## Phospholipase DDHD1 (Ddhd1), Mus musculus [Q80YA3]

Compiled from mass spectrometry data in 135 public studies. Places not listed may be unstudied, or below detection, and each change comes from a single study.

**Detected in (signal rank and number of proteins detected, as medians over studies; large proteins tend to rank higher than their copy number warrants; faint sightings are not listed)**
• oocytes — #1200 of 3600 (5 studies, 580 to 2300)
• testis — #1600 of 5500 (8 studies, middle half 1200 to 2100)
• thalamus — #2100 of 8800 (1 study)
• late 2-cell embryo — #1700 of 5200 (2 studies, 1500 to 2000)
• alveolar macrophages — #1600 of 4000 (1 study)
• round spermatids — #1900 of 6100 (2 studies, 1700 to 2200)
• mini-oocytes — #2000 of 6000 (1 study)
• oocytes and preimplantation embryos — #1400 of 2600 (1 study)
• hippocampal CA pyramidal cell layer — #1800 of 3800 (1 study)
• forebrain — #2600 of 7600 (1 study)
• late 1-cell embryo — #2200 of 5200 (2 studies)
• cortical neurons — #2500 of 6900 (3 studies, 1800 to 5500)
• Hepa 1-6 cells — #2700 of 7800 (1 study)
• bone marrow-derived dendritic cells (Mus musculus with Murine coronavirus) — #1500 of 2600 (1 study)
• retina — #2500 of 6700 (4 studies, 1200 to 4600)
• MII oocytes — #2200 of 5200 (2 studies, 2000 to 2500)
• bone marrow-derived dendritic cells — #1700 of 2600 (1 study)
• MH22a cells — #2700 of 6300 (1 study)
• striatum — #2600 of 5700 (7 studies, 2400 to 3900)
• morula — #2300 of 4300 (2 studies, 1900 to 2700)
• midbrain — #2500 of 5100 (1 study)
• hypothalamus — #2900 of 6700 (4 studies, 1800 to 3900)
• liver-recruited macrophages — #2500 of 4600 (1 study)
• spinal cord macrophages — #3500 of 8400 (1 study)
• dentate gyrus granule cell layer — #2300 of 3700 (1 study)
• nucleus accumbens — #2800 of 5400 (1 study)
• hippocampus — #3000 of 5800 (15 studies, middle half 2700 to 3500)
• cerebral cortex — #3400 of 6900 (6 studies, 2300 to 4200)
• prefrontal cortex — #3100 of 5600 (4 studies, 2200 to 3500)
• pelvis — #3200 of 6100 (1 study)
• forearm bone — #3300 of 6400 (1 study)
• astrocytes — #3500 of 6800 (2 studies, 2100 to 4900)
• brain — #3300 of 6000 (24 studies, middle half 2500 to 3700)
• hippocampal neurons — #3600 of 7300 (2 studies, 3300 to 4000)
• spermatogonia — #3700 of 7300 (1 study)
• corpus callosum — #3100 of 5100 (2 studies, 2800 to 3500)
• MIN6 cells — #4100 of 8300 (1 study)
• liver sinusoidal endothelial cells — #3700 of 6500 (1 study)
• sciatic nerve — #3800 of 7000 (3 studies, 3800 to 4600)
• spermatocytes — #3800 of 7000 (1 study)
• brown adipose tissue — #3400 of 5300 (1 study)
• neural retina — #3700 of 6200 (2 studies, 3200 to 4200)
• BV-2 cells — #4200 of 8100 (1 study)
• dorsal root ganglion — #4200 of 7900 (3 studies, 2900 to 4300)
• liver — #3700 of 5700 (9 studies, middle half 3400 to 5100)
• splenic red pulp macrophages — #3900 of 6400 (1 study)
• cerebellum — #4200 of 6700 (4 studies, 3200 to 4800)
• kidney — #4700 of 8200 (2 studies, 4000 to 5500)
• ovary — #4700 of 7900 (1 study)
• peritoneal macrophages — #4400 of 6800 (1 study)
• spleen — #5200 of 8400 (4 studies, 3500 to 5600)
• lung — #5500 of 9100 (3 studies, 3500 to 6200)
• embryonic fibroblasts — #5200 of 7700 (1 study)
• hepatoma cells — #5900 of 8600 (1 study)
• primary neurons — #6100 of 9200 (1 study)

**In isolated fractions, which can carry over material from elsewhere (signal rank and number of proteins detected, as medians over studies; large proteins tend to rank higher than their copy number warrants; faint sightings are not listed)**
• cerebral cortex, synaptoneurosomes — #2400 of 8600 (1 study)

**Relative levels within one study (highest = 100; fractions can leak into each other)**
• brain 100, liver 43, kidney 31
• late 2-cell embryo 100, 4-cell embryo 97, late 1-cell embryo 90, 8-cell embryo 87, down to blastocyst 29
• BV-2 cells 100, cultured microglia 48, microglia 3
• brain 100, liver 28, kidney 26

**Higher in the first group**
• splenic follicular B cells from mice, sorted and activated in culture with anti-IgM and IL-4 for 24 h; Myc knockout vs control: 2.1x (n=3)
• primary B cells from mouse lymph nodes; activated vs naive: quantified only in Activated control (n=3)
• bone marrow-derived macrophages differentiated in vitro with M-CSF from C57BL/6J mice; LPS plus dexamethasone vs LPS alone (24 h): 2x (n=4)
• primary CD4+ T cells from mice transduced with an empty vector; CD3/CD28 activation for 24 h vs non-stimulated, empty vector: 1.5x (n=4)
• primary CD4+ T cells from mice transduced with an empty vector; CD3/CD28 activation for 48 h vs non-stimulated, empty vector: 1.6x (n=4)
• medium conditioned for 24 h by gonadal white adipose tissue adipocytes from high-fat-diet-fed mice; medium from Atg7 knockout adipocytes vs medium from wild type adipocytes, both on high-fat diet: 2.2x (n=4)
• macrophages differentiated in culture from mouse Hoxb8 progenitors with M-CSF; LPS (100 ng/ml, 24 h) vs untrained: 2.3x (n=4)
• macrophages differentiated in culture from mouse Hoxb8 progenitors with M-CSF; poly(I:C) (10 µg/ml, 24 h) vs untrained: 2.6x (n=4)
• oocyte-like cells (mini-oocytes) induced in culture from mouse embryonic stem cells vs fully grown oocytes collected from ovaries of mice; 4F mini-oocytes (day 21) vs in vivo fully grown oocytes: 5x (n=3)
• oocyte-like cells (mini-oocytes) induced in culture from mouse embryonic stem cells vs fully grown oocytes collected from ovaries of mice; 8F mini-oocytes (day 21) vs in vivo fully grown oocytes: 4.1x (n=3)
• oocytes isolated from mouse ovaries; postnatal day 5 vs day 2: 3.4x (n=6)
• sorted male germ cells from mouse testis; round spermatids vs late diplotene spermatocytes: 1.9x (n=3)

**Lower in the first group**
• C2C12 mouse myotubes; T-cadherin siRNA vs control siRNA: 1.8x (n=4)
• mouse embryonic fibroblasts and early iPSC colonies during reprogramming with Yamanaka factors; CYLD-deficient vs wild-type, day 3 of reprogramming: 2.5x (n=3)
• cultured mouse keratinocytes co-cultured with dermal fibroblasts; Foxn1 overexpression vs GFP control, both in normoxia: 1.6x
• oocytes isolated from mouse ovaries; postnatal day 21 vs day 15: 1.5x (n=6)
• testes of adult mice; Mov10l1 conditional knockout vs littermate control: 4.4x (n=5)
• testis of six-week-old male C57 mice; NHWD870 (4 mg/kg, 3 weeks) vs untreated: 1.6x (n=3)

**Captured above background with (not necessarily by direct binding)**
• streptavidin pull-downs from plantar paw skin of adult mice fed biotin water; Advillin-Cre TurboID vs Cre-negative control, both given biotin water: quantified only in TurboID peripheral terminals (n=9)
• streptavidin pull-downs from somatosensory cortex of Tlx3-Cre mice (layer 5 IT neurons); PSD-targeted TurboID vs no TurboID: quantified only in Tlx3 PSD (n=2)

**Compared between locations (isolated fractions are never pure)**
• Mus musculus; cerebellum vs frontal cortex: 1.7x lower (n=8)
• Mus musculus; kidney vs brain: 3.3x lower (n=2)
• Mus musculus; kidney vs brain: 3.8x lower (n=2)
• Mus musculus; liver vs brain: 2.3x lower (n=2)
• Mus musculus; liver vs brain: 3.6x lower (n=2)